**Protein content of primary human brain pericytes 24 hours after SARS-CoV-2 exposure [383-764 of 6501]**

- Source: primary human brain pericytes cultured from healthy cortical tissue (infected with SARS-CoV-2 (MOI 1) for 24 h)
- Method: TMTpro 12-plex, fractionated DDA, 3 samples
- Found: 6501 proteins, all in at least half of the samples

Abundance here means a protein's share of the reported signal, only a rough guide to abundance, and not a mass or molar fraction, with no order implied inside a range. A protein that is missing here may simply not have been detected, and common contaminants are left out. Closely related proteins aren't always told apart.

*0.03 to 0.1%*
- AARS1
- ABCE1
- ACSL3
- ACSL4
- ACTR2
- ACTR3
- AFG3L2
- AHCY
- AIMP1
- AK1
- AKAP12
- AKR1A1
- AKR1C2
- ALCAM
- ALDH18A1
- ALDH3A2
- ALYREF
- ANP32A
- ANXA4
- ANXA7
- AP2A1
- AP2B1
- AP2M1
- APMAP
- ARCN1
- ARPC1B
- ARPC2
- ARPC3
- ASS1
- ATIC
- ATL3
- ATP1B3
- ATP2A2
- ATP2B1
- ATP5F1E
- ATP6V1A
- BIN1
- BSG
- BTF3
- BZW1
- C3
- CAD
- CALM3
- CAPN2
- CAPNS1
- CARS1
- CAVIN3
- CBX3
- CCDC124
- CCDC47
- CD63
- CDC42
- CLIC4
- CLINT1
- CNN2
- CNP
- COLGALT1
- COPG1
- CORO1C
- COTL1
- COX5B
- COX6C
- CPD
- CRYBG1
- CS
- CSDE1
- CSE1L
- CSTB
- CTNNA1
- CTSL
- CYC1
- DARS1
- DCTN1
- DCTN2
- DDOST
- DDX1
- DDX46
- DDX5
- DEK
- DHX15
- DLAT
- DLD
- DLST
- DPYSL3
- DSP
- ECHS1
- EDF1
- EFHD2
- EFTUD2
- EIF2AK2
- EIF2S1
- EIF2S3
- EIF3B
- EIF3C
- EIF4G2
- EIF4H
- EIF5
- EIF5A
- EIF5B
- ELOB
- ENPP1
- ERGIC1
- ERMP1
- ESYT1
- ETFA
- EZR
- FAH
- FAM114A1
- FAM162A
- FARSB
- FBL
- FKBP10
- FKBP1A
- FKBP4
- FKBP9
- FTH1
- FTL
- FUBP3
- FUS
- GARS1
- GART
- GBP1
- GDI2
- GLO1
- GNS
- GOLGA4
- GOT2
- GSR
- GSTK1
- GTF2I
- H2AC25
- H2AZ2
- H3-7
- H6PD
- HADH
- HARS1
- HEBP1
- HEXB
- HGS
- HINT1
- HNRNPH1
- HNRNPL
- HNRNPR
- HNRNPUL2
- HP1BP3
- HSPG2
- HUWE1
- IARS1
- IARS2
- IFIT1
- IKBIP
- ILF2
- IMPDH2
- KARS1
- KIF5B
- LAMP1
- LARP1
- LARS1
- LGALS3BP
- LIMA1
- LMAN2
- LNPEP
- LONP1
- LTA4H
- MACROH2A1
- MARS1
- MCM2
- MCM3
- MESD
- MIA3
- MME
- MRC2
- NAP1L4
- NAPG
- NARS1
- NASP
- NDUFAF2
- NDUFS1
- NDUFS3
- NID2
- NME1
- NNT
- NOP56
- NRP1
- NSFL1C
- NUCKS1
- NUP153
- OAS2
- OAS3
- OGDH
- OLA1
- OPA1
- OXCT1
- P3H1
- P4HA2
- PAICS
- PARP4
- PCBP1
- PDAP1
- PDHA1
- PDHX
- PEBP1
- PFKP
- PGM1
- PGRMC1
- PGRMC2
- PHGDH
- PLOD3
- PNN
- PPA2
- PPM1G
- PPP1R12A
- PRDX4
- PRDX5
- PRKAR1A
- PRMT1
- PRPF19
- PRPF40A
- PRPF8
- PRRC1
- PSMA1
- PSMA3
- PSMA5
- PSMA6
- PSMA7
- PSMB7
- PSMC1
- PSMC3
- PSMC4
- PSMC5
- PSMD11
- PSMD3
- PTBP1
- PTGES3
- PTX3
- PYGL
- QARS1
- RAB7A
- RAI14
- RAN
- RANBP1
- RANBP2
- RANGAP1
- RARS1
- RBMX
- RECQL
- REEP5
- RHOA
- RIGI
- RNH1
- RPL10
- RPL11
- RPL13
- RPL13A
- RPL14
- RPL15
- RPL17
- RPL18A
- RPL22
- RPL23
- RPL23A
- RPL24
- RPL27A
- RPL29
- RPL31
- RPL32
- RPL35
- RPL35A
- RPLP0
- RPN2
- RPS10
- RPS12
- RPS16
- RPS8
- RPSA
- RSL1D1
- RUVBL1
- RUVBL2
- S100A13
- SAFB
- SARNP
- SARS1
- SCARB2
- SCRN1
- SEPTIN2
- SEPTIN7
- SERPINB5
- SET
- SF3A1
- SF3A3
- SF3B1
- SF3B3
- SH3BGRL3
- SH3GL1
- SH3PXD2B
- SLK
- SMC1A
- SMC3
- SNRNP200
- SNRPA1
- SNW1
- SNX1
- SNX2
- SNX6
- SRP14
- SRRM2
- SRSF6
- SRSF7
- SSRP1
- ST13
- STMN1
- STOML2
- STRAP
- SUCLG2
- SUPT16H
- SYNCRIP
- TARS1
- TBCA
- TCERG1
- TFG
- TGFBI
- TJP2
- TMED10
- TMED9
- TMEM43
- TMX1
- TNC
- TOP1
- TPM4
- TRAP1
- TRIP11
- TUBB
- TXNRD1
- TYMP
- UBA6
- UBTF
- USO1
- USP5
- VAPB
- VARS1
- VDAC3
- WARS1
- XPO1
- YLPM1
- YWHAB
- YWHAE
- YWHAQ
- ZYX

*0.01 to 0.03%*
- ACOT7
- AK4
- ATP5IF1
- CAVIN2
- CCAR2
- CES1
- CNDP2
- DDX17
- DIAPH1
- DNM1L
- EBNA1BP2
- EIF3G
- EIF4A1
- ERAP2
- GALNT2
- GLRX3
- GPX8
- H1-10
- KLC1
- NDUFA8
- NSF
- PNPT1
- POR
- PPP1R18
- PPP1R7
- RPL34
- RPS24
- SART1
- SF1
- SFXN1
- SRP9
- SUCLA2
- TOR1AIP1
- TPD52L2